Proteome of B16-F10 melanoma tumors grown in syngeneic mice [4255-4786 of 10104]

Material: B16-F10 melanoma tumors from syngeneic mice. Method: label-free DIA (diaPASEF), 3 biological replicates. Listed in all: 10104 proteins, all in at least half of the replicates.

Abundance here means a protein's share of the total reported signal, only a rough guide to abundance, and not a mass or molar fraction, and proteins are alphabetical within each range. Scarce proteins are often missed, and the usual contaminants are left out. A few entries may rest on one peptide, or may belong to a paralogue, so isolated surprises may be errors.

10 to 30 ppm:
gene,description
Abca2,ATP-binding cassette sub-family A member 2
Abcc5,ATP-binding cassette sub-family C member 5
Abcd1,ATP-binding cassette sub-family D member 1
Abcd4,Lysosomal cobalamin transporter ABCD4
Ablim1,Actin-binding LIM protein 1
Abraxas1,BRCA1-A complex subunit Abraxas 1
Abt1,Activator of basal transcription 1
Acap2,"Arf-GAP with coiled-coil, ANK repeat and PH domain-containing protein 2"
Adgrg1,Adhesion G-protein coupled receptor G1
Adk,Adenosine kinase
Agfg1,Arf-GAP domain and FG repeat-containing protein 1
Ago1,Protein argonaute-1
Ahsa2,Activator of 90 kDa heat shock protein ATPase homolog 2
Aif1l,Allograft inflammatory factor 1-like
Aifm2,Ferroptosis suppressor protein 1
Ak1,Adenylate kinase isoenzyme 1
Akap10,"A-kinase anchor protein 10, mitochondrial"
Akap8l,A-kinase anchor protein 8-like
Alad,Delta-aminolevulinic acid dehydratase
Aldh3b1,Aldehyde dehydrogenase family 3 member B1
Alkbh3,Alpha-ketoglutarate-dependent dioxygenase alkB homolog 3
Alox12,Polyunsaturated fatty acid lipoxygenase ALOX12
Anapc7,Anaphase-promoting complex subunit 7
Anln,Anillin
Ap1g2,AP-1 complex subunit gamma-like 2
Apeh,Acylamino-acid-releasing enzyme
Arap1,"Arf-GAP with Rho-GAP domain, ANK repeat and PH domain-containing protein 1"
Arhgap29,Rho GTPase-activating protein 29
Arid1b,AT-rich interactive domain-containing protein 1B
Arid2,AT-rich interactive domain-containing protein 2
Arih1,E3 ubiquitin-protein ligase ARIH1
Arl6ip6,ADP-ribosylation factor-like protein 6-interacting protein 6
Armh3,Armadillo-like helical domain-containing protein 3
Ascc3,Activating signal cointegrator 1 complex subunit 3
Asf1a,Histone chaperone ASF1A
Aspm,Abnormal spindle-like microcephaly-associated protein homolog
Aspscr1,Tether containing UBX domain for GLUT4
Ass1,Argininosuccinate synthase
Atg2b,Autophagy-related protein 2 homolog B
Atg4b,Cysteine protease ATG4B
Atp11b,Phospholipid-transporting ATPase IF
Atp13a2,Polyamine-transporting ATPase 13A2
Atp13a3,Polyamine-transporting ATPase 13A3
Atp2b4,Plasma membrane calcium-transporting ATPase 4
Atp5if1,"ATPase inhibitor, mitochondrial"
Azgp1,Zinc-alpha-2-glycoprotein
B3gat3,Galactosylgalactosylxylosylprotein 3-beta-glucuronosyltransferase 3
B3glct,"Beta-1,3-glucosyltransferase"
B4galt1,"Beta-1,4-galactosyltransferase 1"
B4galt5,"Beta-1,4-galactosyltransferase 5"
B4gat1,"Beta-1,4-glucuronyltransferase 1"
Babam2,BRISC and BRCA1-A complex member 2
Basp1,Brain acid soluble protein 1
Bcas3,BCAS3 microtubule associated cell migration factor
Bccip,BRCA2 and CDKN1A-interacting protein
Bcl2l1,Bcl-2-like protein 1
Becn1,Beclin-1
Bles03,UPF0696 protein C11orf68 homolog
Bloc1s1,Biogenesis of lysosome-related organelles complex 1 subunit 1
Braf,Serine/threonine-protein kinase B-raf
Brcc3,Lys-63-specific deubiquitinase BRCC36
Brd2,Bromodomain-containing protein 2
Btd,Biotinidase
Bud13,BUD13 homolog
Bud31,Protein BUD31 homolog
C2,Complement C2
C2cd5,C2 domain-containing protein 5
Cactin,Splicing factor Cactin
Camp,Cathelicidin antimicrobial peptide
Carmil3,"Capping protein, Arp2/3 and myosin-I linker protein 3"
Cav2,Caveolin-2
Cbx8,Chromobox protein homolog 8
Ccdc186,Coiled-coil domain-containing protein 186
Ccdc6,Coiled-coil domain-containing protein 6
Ccdc69,Coiled-coil domain-containing protein 69
Ccdc88a,Girdin
Ccdc9,Coiled-coil domain-containing protein 9
Ccdc97,Coiled-coil domain-containing protein 97
Ccnl1,Cyclin-L1
Ccz1,Vacuolar fusion protein CCZ1 homolog
Cd1d1,Antigen-presenting glycoprotein CD1d1
Cd5l,CD5 antigen-like
Cdc42bpa,Serine/threonine-protein kinase MRCK alpha
Cdk16,Cyclin-dependent kinase 16
Cdk7,Cyclin-dependent kinase 7
Cdkal1,Threonylcarbamoyladenosine tRNA methylthiotransferase
Cebpzos,Protein CEBPZOS
Cep63,Centrosomal protein of 63 kDa
Cetn2,Centrin-2
Cfi,Complement factor I
Chd2,Chromodomain-helicase-DNA-binding protein 2
Chek1,Serine/threonine-protein kinase Chk1
Chtf18,Chromosome transmission fidelity protein 18 homolog
Cip2a,Protein CIP2A
Cisd3,"CDGSH iron-sulfur domain-containing protein 3, mitochondrial"
Cks1b,Cyclin-dependent kinases regulatory subunit 1
Clec10a,C-type lectin domain family 10 member A
Clec2i,C-type lectin domain family 2 member I
Cnep1r1,Nuclear envelope phosphatase-regulatory subunit 1
Cnnm2,Metal transporter CNNM2
Cnot11,CCR4-NOT transcription complex subunit 11
Cnot7,CCR4-NOT transcription complex subunit 7
Cnot9,CCR4-NOT transcription complex subunit 9
Coil,Coilin
Commd4,COMM domain-containing protein 4
Commd7,COMM domain-containing protein 7
Commd8,COMM domain-containing protein 8
Cops7b,COP9 signalosome complex subunit 7b
Coq3,"Ubiquinone biosynthesis O-methyltransferase, mitochondrial"
Crlf3,Cytokine receptor-like factor 3
Crot,Peroxisomal carnitine O-octanoyltransferase
Ctse,Cathepsin E
Cttnbp2nl,CTTNBP2 N-terminal-like protein
Cubn,Cubilin
Cwf19l1,CWF19-like protein 1
Cyp21,Steroid 21-hydroxylase
Cyth4,Cytohesin-4
Czib,CXXC motif containing zinc binding protein
Dab2,Disabled homolog 2
Dctn3,Dynactin subunit 3
Dctn6,Dynactin subunit 6
Dcun1d5,DCN1-like protein 5
Ddhd2,Triacylglycerol hydrolase DDHD2
Ddr2,Discoidin domain-containing receptor 2
Ddx28,Probable ATP-dependent RNA helicase DDX28
Ddx31,ATP-dependent DNA helicase DDX31
Dennd10,DENN domain-containing protein 10
Dera,Deoxyribose-phosphate aldolase
Dhrs11,Dehydrogenase/reductase SDR family member 11
Diaph1,Protein diaphanous homolog 1
Dlgap4,Disks large-associated protein 4
Dnaaf5,Dynein axonemal assembly factor 5
Dnajc9,DnaJ homolog subfamily C member 9
Dpcd,Protein DPCD
Dph7,Diphthine methyltransferase
Dtd1,D-aminoacyl-tRNA deacylase 1
Dtnbp1,Dysbindin
Dusp3,Dual specificity protein phosphatase 3
Ebag9,Receptor-binding cancer antigen expressed on SiSo cells
Ecm1,Extracellular matrix protein 1
Edc3,Enhancer of mRNA-decapping protein 3
Eea1,Early endosome antigen 1
Efemp1,EGF-containing fibulin-like extracellular matrix protein 1
Ehmt1,Histone-lysine N-methyltransferase EHMT1
Eif2ak3,Eukaryotic translation initiation factor 2-alpha kinase 3
Eif4e2,Eukaryotic translation initiation factor 4E type 2
Elp6,Elongator complex protein 6
Eno3,Beta-enolase
Entpd4,Ectonucleoside triphosphate diphosphohydrolase 4
Epb41l3,Band 4.1-like protein 3
Epn2,Epsin-2
Esam,Endothelial cell-selective adhesion molecule
Exd2,Exonuclease 3'-5' domain-containing protein 2
Exoc1,Exocyst complex component 1
Exoc2,Exocyst complex component 2
Exoc7,Exocyst complex component 7
F10,Coagulation factor X
F11r,Junctional adhesion molecule A
Fam114a1,Protein Noxp20
Fam241b,Protein FAM241B
Farp2,"FERM, ARHGEF and pleckstrin domain-containing protein 2"
Fbxl20,F-box/LRR-repeat protein 20
Fbxo7,F-box only protein 7
Fbxw11,F-box/WD repeat-containing protein 11
Fcho2,F-BAR domain only protein 2
Fech,"Ferrochelatase, mitochondrial"
Fem1b,Protein fem-1 homolog B
Fermt1,Fermitin family homolog 1
Fhod1,FH1/FH2 domain-containing protein 1
Fkrp,Ribitol 5-phosphate transferase FKRP
Fmo5,Flavin-containing monooxygenase 5
Focad,Focadhesin
Fxn,"Frataxin, mitochondrial"
Gabpa,GA-binding protein alpha chain
Garnl3,GTPase-activating Rap/Ran-GAP domain-like protein 3
Gatc,"Glutamyl-tRNA(Gln) amidotransferase subunit C, mitochondrial"
Gcc1,GRIP and coiled-coil domain-containing protein 1
Gcfc2,Intron Large complex component GCFC2
Gclc,Glutamate--cysteine ligase catalytic subunit
Glmn,Glomulin
Gng2,Guanine nucleotide-binding protein G(I)/G(S)/G(O) subunit gamma-2
Gnpda2,Glucosamine-6-phosphate deaminase 2
Gpalpp1,GPALPP motifs-containing protein 1
Gpatch11,G patch domain-containing protein 11
Gpr108,Protein GPR108
Gpsm1,G-protein-signaling modulator 1
Gripap1,GRIP1-associated protein 1
Gss,Glutathione synthetase
Gtf2a2,Transcription initiation factor IIA subunit 2
Gtf2f1,General transcription factor IIF subunit 1
Gtf2h4,General transcription factor IIH subunit 4
Gtpbp8,GTP-binding protein 8
Gypa,Glycophorin-A
H1-5,Histone H1.5
H1-6,Histone H1t
H2-DMb1,"Class II histocompatibility antigen, M beta 1 chain"
Hars2,"Histidine--tRNA ligase, mitochondrial"
Haus5,HAUS augmin-like complex subunit 5
Hdac6,Protein deacetylase HDAC6
Hdhd2,Haloacid dehalogenase-like hydrolase domain-containing protein 2
Helz,Probable helicase with zinc finger domain
Hint3,Adenosine 5'-monophosphoramidase HINT3
Hmg20a,High mobility group protein 20A
Hmgcr,3-hydroxy-3-methylglutaryl-coenzyme A reductase
Hrob,Homologous recombination OB-fold protein
Hypk,Huntingtin-interacting protein K
Ikbkg,NF-kappa-B essential modulator
Impa2,Inositol monophosphatase 2
Ints9,Integrator complex subunit 9
Isca1,"Iron-sulfur cluster assembly 1 homolog, mitochondrial"
Isg20l2,Interferon-stimulated 20 kDa exonuclease-like 2
Isoc2b,Isochorismatase domain-containing protein 2B
Itgb5,Integrin beta-5
Itsn1,Intersectin-1
Kdm2a,Lysine-specific demethylase 2A
Kdm5a,Lysine-specific demethylase 5A
Keap1,Kelch-like ECH-associated protein 1
Kif4,Chromosome-associated kinesin KIF4
Kri1,Protein KRI1 homolog
Krt18,"Keratin, type I cytoskeletal 18"
Kti12,Protein KTI12 homolog
Leprot,Leptin receptor gene-related protein
Litaf,Lipopolysaccharide-induced tumor necrosis factor-alpha factor homolog
Lmtk2,Serine/threonine-protein kinase LMTK2
Lrba,Lipopolysaccharide-responsive and beige-like anchor protein
Lrp4,Low-density lipoprotein receptor-related protein 4
Luzp1,Leucine zipper protein 1
Maea,E3 ubiquitin-protein transferase MAEA
Map2k6,Dual specificity mitogen-activated protein kinase kinase 6
Map3k4,Mitogen-activated protein kinase kinase kinase 4
Map4k5,Mitogen-activated protein kinase kinase kinase kinase 5
Mapk9,Mitogen-activated protein kinase 9
Mapkapk2,MAP kinase-activated protein kinase 2
Max,Protein max
Mbd2,Methyl-CpG-binding domain protein 2
Mbl2,Mannose-binding protein C
Mboat2,Membrane-bound glycerophospholipid O-acyltransferase 2
Mcfd2,Multiple coagulation factor deficiency protein 2 homolog
Mcrip1,Mapk-regulated corepressor-interacting protein 1
Mdp1,Magnesium-dependent phosphatase 1
Meaf6,Chromatin modification-related protein MEAF6
Mecp2,Methyl-CpG-binding protein 2
Med1,Mediator of RNA polymerase II transcription subunit 1
Med14,Mediator of RNA polymerase II transcription subunit 14
Med16,Mediator of RNA polymerase II transcription subunit 16
Mettl13,eEF1A lysine and N-terminal methyltransferase
Mfsd8,Major facilitator superfamily domain-containing protein 8
Mgarp,Protein MGARP
Mgrn1,E3 ubiquitin-protein ligase MGRN1
Micu1,"Calcium uptake protein 1, mitochondrial"
Mindy3,Ubiquitin carboxyl-terminal hydrolase MINDY-3
Mkln1,Muskelin
Mmab,Corrinoid adenosyltransferase MMAB
Mmrn2,Multimerin-2
Mospd2,Motile sperm domain-containing protein 2
Mpz,Myelin protein P0
Mrpl57,Large ribosomal subunit protein mL63
Mrps18c,Small ribosomal subunit protein bS18m
Mtcl2,Microtubule cross-linking factor 2
Mtpap,"Poly(A) RNA polymerase, mitochondrial"
Mttp,Microsomal triglyceride transfer protein large subunit
Myh7b,Myosin-7B
Myo9b,Unconventional myosin-IXb
Myrf,Myelin regulatory factor
Mzt1,Mitotic-spindle organizing protein 1
Naa25,"N-alpha-acetyltransferase 25, NatB auxiliary subunit"
Naa30,N-alpha-acetyltransferase 30
Nbn,Nibrin
Ncapg2,Condensin-2 complex subunit G2
Ncor1,Nuclear receptor corepressor 1
Nefm,Neurofilament medium polypeptide
Nelfcd,Negative elongation factor D
Nfix,Nuclear factor 1 X-type
Nfyb,Nuclear transcription factor Y subunit beta
Nhlrc2,NHL repeat-containing protein 2
Nit1,Deaminated glutathione amidase
Nlrx1,NLR family member X1
Nmt2,Glycylpeptide N-tetradecanoyltransferase 2
Notch2,Neurogenic locus notch homolog protein 2
Notch3,Neurogenic locus notch homolog protein 3
Nrp1,Neuropilin-1
Nrp2,Neuropilin-2
Nubpl,Iron-sulfur cluster transfer protein NUBPL
Nudt12,NAD-capped RNA hydrolase NUDT12
Obsl1,Obscurin-like protein 1
Oma1,"Metalloendopeptidase OMA1, mitochondrial"
Optn,Optineurin
Orc4,Origin recognition complex subunit 4
Orc5,Origin recognition complex subunit 5
Orm2,Alpha-1-acid glycoprotein 2
Otud4,OTU domain-containing protein 4
Otud6a,OTU domain-containing protein 6A
P01746,Ig heavy chain V region 93G7
Pak1,Serine/threonine-protein kinase PAK 1
Pak1ip1,p21-activated protein kinase-interacting protein 1
Pak4,Serine/threonine-protein kinase PAK 4
Pald1,Paladin
Papss1,Bifunctional 3'-phosphoadenosine 5'-phosphosulfate synthase 1
Parg,Poly(ADP-ribose) glycohydrolase
Parva,Alpha-parvin
Pawr,PRKC apoptosis WT1 regulator protein
Pbk,Lymphokine-activated killer T-cell-originated protein kinase
Pcbd2,Pterin-4-alpha-carbinolamine dehydratase 2
Pcnx4,Pecanex-like protein 4
Pde3a,"cGMP-inhibited 3',5'-cyclic phosphodiesterase 3A"
Pde6b,"Rod cGMP-specific 3',5'-cyclic phosphodiesterase subunit beta"
Pdk4,"[Pyruvate dehydrogenase (acetyl-transferring)] kinase isozyme 4, mitochondrial"
Pdpn,Podoplanin
Pdss2,All trans-polyprenyl-diphosphate synthase PDSS2
Pdzd11,PDZ domain-containing protein 11
Pecam1,Platelet endothelial cell adhesion molecule
Pex26,Peroxisome assembly protein 26
Pfn2,Profilin-2
Phc3,Polyhomeotic-like protein 3
Phf10,PHD finger protein 10
Phf2,Lysine-specific demethylase PHF2
Phf6,PHD finger protein 6
Phldb1,Pleckstrin homology-like domain family B member 1
Phrf1,PHD and RING finger domain-containing protein 1
Phyh,"Phytanoyl-CoA dioxygenase, peroxisomal"
Pick1,PRKCA-binding protein
Pign,GPI ethanolamine phosphate transferase 1
Pigo,"GPI ethanolamine phosphate transferase 3, catalytic subunit"
Pigw,Glucosaminyl-phosphatidylinositol-acyltransferase PIGW
Pik3c3,Phosphatidylinositol 3-kinase catalytic subunit type 3
Pitpnm1,Membrane-associated phosphatidylinositol transfer protein 1
Plau,Urokinase-type plasminogen activator
Plcb3,"1-phosphatidylinositol 4,5-bisphosphate phosphodiesterase beta-3"
Pld1,Phospholipase D1
Plpp6,Polyisoprenoid diphosphate/phosphate phosphohydrolase PLPP6
Pltp,Phospholipid transfer protein
Plxnb1,Plexin-B1
Plxnb3,Plexin-B3
Pnpo,Pyridoxine-5'-phosphate oxidase
Pola2,DNA polymerase alpha subunit B
Pold2,DNA polymerase delta subunit 2
Polr1g,DNA-directed RNA polymerase I subunit RPA34
Pomk,Protein O-mannose kinase
Pphln1,Periphilin-1
Ppil3,Peptidyl-prolyl cis-trans isomerase-like 3
Ppp1r12b,Protein phosphatase 1 regulatory subunit 12B
Ppp1r12c,Protein phosphatase 1 regulatory subunit 12C
Ppp1r37,Protein phosphatase 1 regulatory subunit 37
Ppp1r8,Nuclear inhibitor of protein phosphatase 1
Ppp2r5a,Serine/threonine-protein phosphatase 2A 56 kDa regulatory subunit alpha isoform
Ppp3r1,Calcineurin subunit B type 1
Pradc1,Protease-associated domain-containing protein 1
Prim1,DNA primase small subunit
Prkab2,5'-AMP-activated protein kinase subunit beta-2
Prmt7,Protein arginine N-methyltransferase 7
Prpf39,Pre-mRNA-processing factor 39
Ptcd2,"Pentatricopeptide repeat-containing protein 2, mitochondrial"
Pter,N-acetyltaurine hydrolase
Ptgr2,Prostaglandin reductase 2
Ptma,Prothymosin alpha
Ptprb,Receptor-type tyrosine-protein phosphatase beta
Ptrhd1,Putative peptidyl-tRNA hydrolase PTRHD1
Pym1,Partner of Y14 and mago
Qsox1,Sulfhydryl oxidase 1
Rabep1,Rab GTPase-binding effector protein 1
Rabgap1,Rab GTPase-activating protein 1
Rac2,Ras-related C3 botulinum toxin substrate 2
Rai1,Retinoic acid-induced protein 1
Ralgapb,Ral GTPase-activating protein subunit beta
Rassf2,Ras association domain-containing protein 2
Rb1cc1,RB1-inducible coiled-coil protein 1
Rbm27,RNA-binding protein 27
Rbms2,"RNA-binding motif, single-stranded-interacting protein 2"
Rbmx2,"RNA-binding motif protein, X-linked 2"
Reep1,Receptor expression-enhancing protein 1
Rela,Transcription factor p65
Rfc1,Replication factor C subunit 1
Rgp1,RAB6A-GEF complex partner protein 2
Rhoj,Rho-related GTP-binding protein RhoJ
Ric8a,Chaperone Ric-8A
Rimoc1,RAB7A-interacting MON1-CCZ1 complex subunit 1
Rint1,RAD50-interacting protein 1
Riox1,Ribosomal oxygenase 1
Rmc1,Regulator of MON1-CCZ1 complex
Rnaset2a/Rnaset2b,Ribonuclease T2-A
Rnf114,E3 ubiquitin-protein ligase RNF114
Rnf14,E3 ubiquitin-protein ligase RNF14
Rnf170,E3 ubiquitin-protein ligase RNF170
Rnpc3,RNA-binding region-containing protein 3
RO60,RNA-binding protein Ro60
Rpp25l,Ribonuclease P protein subunit p25-like protein
Rpp38,Ribonuclease P protein subunit p38
Rps29,Small ribosomal subunit protein uS14
Rps6kb1,Ribosomal protein S6 kinase beta-1
Rps6kc1,Ribosomal protein S6 kinase delta-1
Rpusd4,"Pseudouridylate synthase RPUSD4, mitochondrial"
Rtf1,RNA polymerase-associated protein RTF1 homolog
Rtkn,Rhotekin
Rtn4ip1,"NAD(P)H oxidoreductase RTN4IP1, mitochondrial"
Rwdd1,RWD domain-containing protein 1
S100a11,Protein S100-A11
Scap,Sterol regulatory element-binding protein cleavage-activating protein
Sco1,"Protein SCO1 homolog, mitochondrial"
Scyl2,SCY1-like protein 2
Sdf4,45 kDa calcium-binding protein
Sdhaf3,"Succinate dehydrogenase assembly factor 3, mitochondrial"
Selenom,Selenoprotein M
Serpina6,Corticosteroid-binding globulin
Serpinf1,Pigment epithelium-derived factor
Setd7,Histone-lysine N-methyltransferase SETD7
Setx,Probable helicase senataxin
Sgpp1,Sphingosine-1-phosphate phosphatase 1
Sh3glb2,Endophilin-B2
Slc23a2,Solute carrier family 23 member 2
Slc25a29,Mitochondrial basic amino acids transporter
Slc35b3,Adenosine 3'-phospho 5'-phosphosulfate transporter 2
Slc35c1,GDP-fucose transporter 1
Slc37a3,Sugar phosphate exchanger 3
Slc38a2,Sodium-coupled neutral amino acid symporter 2
Slc39a11,Zinc transporter ZIP11
Slc39a14,Metal cation symporter ZIP14
Slc49a4,Solute carrier family 49 member 4
Slc6a9,Sodium- and chloride-dependent glycine transporter 1
Slc7a6,Y+L amino acid transporter 2
Slfn8,Schlafen family member 8
Smad4,Mothers against decapentaplegic homolog 4
Smap2,Stromal membrane-associated protein 2
Smarcad1,SWI/SNF-related matrix-associated actin-dependent regulator of chromatin subfamily A containing DEAD/H box 1
Smpdl3a,Cyclic GMP-AMP phosphodiesterase SMPDL3A
Snf8,Vacuolar-sorting protein SNF8
Snx14,Sorting nexin-14
Snx17,Sorting nexin-17
Snx4,Sorting nexin-4
Snx8,Sorting nexin-8
Sox9,Transcription factor SOX-9
Specc1l,Cytospin-A
Spen,Msx2-interacting protein
Spin1,Spindlin-1
Spry4,Protein sprouty homolog 4
Srd5a3,Polyprenal reductase
Srebf2,Sterol regulatory element-binding protein 2
Srek1,Splicing regulatory glutamine/lysine-rich protein 1
Stab1,Stabilin-1
Stard7,"StAR-related lipid transfer protein 7, mitochondrial"
Stk10,Serine/threonine-protein kinase 10
Stk38,Serine/threonine-protein kinase 38
Stk38l,Serine/threonine-protein kinase 38-like
Strbp,Spermatid perinuclear RNA-binding protein
Suds3,Sin3 histone deacetylase corepressor complex component SDS3
Sumo3,Small ubiquitin-related modifier 3
Surf2,Surfeit locus protein 2
Svil,Supervillin
Swi5,DNA repair protein SWI5 homolog
Synpo,Synaptopodin
Sys1,Protein SYS1 homolog
Syt4,Synaptotagmin-4
Tagln,Transgelin
Taok1,Serine/threonine-protein kinase TAO1
Taok2,Serine/threonine-protein kinase TAO2
Tapbpl,Tapasin-related protein
Tarbp2,RISC-loading complex subunit TARBP2
Tasor,Protein TASOR
Tbc1d13,TBC1 domain family member 13
Tbxas1,Thromboxane-A synthase
Telo2,Telomere length regulation protein TEL2 homolog
Tfcp2,Alpha-globin transcription factor CP2
Thada,tRNA (32-2'-O)-methyltransferase regulator THADA
Thsd7a,Thrombospondin type-1 domain-containing protein 7A
Tigar,"Fructose-2,6-bisphosphatase TIGAR"
Tmed3,Transmembrane emp24 domain-containing protein 3
Tmem101,Transmembrane protein 101
Tmem104,Transmembrane protein 104
Tmem135,Transmembrane protein 135
Tmem179b,Transmembrane protein 179B
Tmem201,Transmembrane protein 201
Tmem230,Transmembrane protein 230
Tmem237,Transmembrane protein 237
Tmem260,Protein O-mannosyl-transferase TMEM260
Tmem263,Transmembrane protein 263
Tmem268,Transmembrane protein 268
Tmem9,Proton-transporting V-type ATPase complex assembly regulator TMEM9
Tmprss6,Transmembrane protease serine 6
Tnfaip8l1,Tumor necrosis factor alpha-induced protein 8-like protein 1
Tnks1bp1,182 kDa tankyrase-1-binding protein
Tor2a,Torsin-2A
Tor3a,Torsin-3A
Tprg1l,Tumor protein p63-regulated gene 1-like protein
Trappc12,Trafficking protein particle complex subunit 12
Trappc2l,Trafficking protein particle complex subunit 2-like protein
Trappc6b,Trafficking protein particle complex subunit 6B
Trim24,Transcription intermediary factor 1-alpha
Trim25,E3 ubiquitin/ISG15 ligase TRIM25
Trim33,E3 ubiquitin-protein ligase TRIM33
Trim56,E3 ubiquitin-protein ligase TRIM56
Trmt1,tRNA (guanine(26)-N(2))-dimethyltransferase
Trmt61a,tRNA (adenine(58)-N(1))-methyltransferase catalytic subunit TRMT61A
Tspan9,Tetraspanin-9
Ttf2,Transcription termination factor 2
Ttyh2,Protein tweety homolog 2
Tuba8,Tubulin alpha-8 chain
Tut4,Terminal uridylyltransferase 4
Txnl4a,Thioredoxin-like protein 4A
Tyms,Thymidylate synthase
Uap1,UDP-N-acetylhexosamine pyrophosphorylase
Ubap2,Ubiquitin-associated protein 2
Ube2h,Ubiquitin-conjugating enzyme E2 H
Ube2q1,Ubiquitin-conjugating enzyme E2 Q1
Ube2r2,Ubiquitin-conjugating enzyme E2 R2
Ubiad1,UbiA prenyltransferase domain-containing protein 1
Ubp1,Upstream-binding protein 1
Ubqln2,Ubiquilin-2
Uhrf2,E3 ubiquitin-protein ligase UHRF2
Urod,Uroporphyrinogen decarboxylase
Usf2,Upstream stimulatory factor 2
Usp46,Ubiquitin carboxyl-terminal hydrolase 46
Utp25,U3 small nucleolar RNA-associated protein 25 homolog
Uxt,Protein UXT
Vcpip1,Deubiquitinating protein VCPIP1
Vps52,Vacuolar protein sorting-associated protein 52 homolog
Vrk2,Serine/threonine-protein kinase VRK2
Wapl,Wings apart-like protein homolog
Washc1,WASH complex subunit 1
Washc2,WASH complex subunit 2
Washc4,WASH complex subunit 4
Wdr20,WD repeat-containing protein 20
Wdr4,tRNA (guanine-N(7)-)-methyltransferase non-catalytic subunit WDR4
Wdr7,WD repeat-containing protein 7
Wwp2,NEDD4-like E3 ubiquitin-protein ligase WWP2
Xrn1,5'-3' exoribonuclease 1
Zbtb20,Zinc finger and BTB domain-containing protein 20
Zdhhc17,Palmitoyltransferase ZDHHC17
Zftraf1,Zinc finger TRAF-type-containing protein 1
Znf462,Zinc finger protein 462
Znf687,Zinc finger protein 687
Zng1,Zinc-regulated GTPase metalloprotein activator 1
Zranb2,Zinc finger Ran-binding domain-containing protein 2
Zwilch,Protein zwilch homolog